== ADCY9 – Adenylate cyclase type 9, Sus scrofa ==

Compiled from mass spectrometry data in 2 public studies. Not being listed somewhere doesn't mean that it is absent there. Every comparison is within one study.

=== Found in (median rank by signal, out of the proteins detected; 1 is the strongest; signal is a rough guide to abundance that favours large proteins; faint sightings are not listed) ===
- caudate nucleus	#3000 of 5100 (1 study)
- cerebral cortex	#3200 of 4600 (1 study)

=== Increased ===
- longissimus dorsi muscle of small-body Lijiang pigs; 6 months vs 0 months old, small-body Lijiang pigs: 3.2x (n=3)